## Chaetomium thermophilum CTHT_0036130 (T-complex protein 1 subunit alpha)

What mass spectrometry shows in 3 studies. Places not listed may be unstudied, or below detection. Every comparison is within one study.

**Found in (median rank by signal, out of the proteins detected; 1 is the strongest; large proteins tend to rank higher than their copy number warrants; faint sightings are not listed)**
  mycelium; #390 of 3700 (1 study)
  cultured cells; #640 of 5000 (1 study)

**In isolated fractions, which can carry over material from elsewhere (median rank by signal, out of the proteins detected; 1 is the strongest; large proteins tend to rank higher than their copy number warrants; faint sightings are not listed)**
  cultured cells, high-molecular-weight SEC fractions; #91 of 3000 (1 study)